**VPS34 (Phosphatidylinositol 3-kinase VPS34) in Saccharomyces cerevisiae**

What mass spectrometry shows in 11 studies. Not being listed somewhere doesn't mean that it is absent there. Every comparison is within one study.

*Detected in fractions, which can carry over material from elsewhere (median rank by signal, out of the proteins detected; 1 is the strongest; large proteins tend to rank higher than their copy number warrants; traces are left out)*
• cultured cells, vacuoles	rank 290 of 1200 (3 studies, 270 to 290)
• cultured cells, vacuolar membrane	rank 580 of 2600 (1 study)
• cultured cells, chromatin	rank 1300 of 4600 (1 study)
• cultured cells, 6,000 g pellet	rank 1200 of 4000 (1 study)

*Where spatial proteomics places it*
• endosome	yeast cells
• vacuole	yeast cells

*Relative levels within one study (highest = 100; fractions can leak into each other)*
• fractions of cultured cells: 6,000 g pellet 100, 12,000 g pellet 44, 3,000 g pellet 30, 24,000 g pellet 17, down to 78,000 g pellet 2

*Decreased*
• 2 h recovery vs YPE growth, wild type — Saccharomyces cerevisiae cells — 1.5x (n=3)

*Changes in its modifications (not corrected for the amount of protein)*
• S438 phosphorylation (P22543): nitrogen starvation vs exponential growth, wild type — Saccharomyces cerevisiae wild-type cells grown in synthetic dextrose complete medium — 5.5x higher (n=6)
• S445 phosphorylation (P22543): nitrogen starvation vs exponential growth, wild type — Saccharomyces cerevisiae wild-type cells grown in synthetic dextrose complete medium — 5.3x higher (n=6)
• S449 phosphorylation (P22543): nitrogen starvation vs exponential growth, wild type — Saccharomyces cerevisiae wild-type cells grown in synthetic dextrose complete medium — 6.6x higher (n=6)
• S451 phosphorylation (P22543): rapamycin for 1 h vs untreated, in npr1 deletion cells — Saccharomyces cerevisiae cells grown in synthetic dextrose complete medium — 1.9x higher (n=3)
• S451 phosphorylation (P22543): nitrogen starvation vs exponential growth, wild type — Saccharomyces cerevisiae wild-type cells grown in synthetic dextrose complete medium — 1.8x lower (n=6)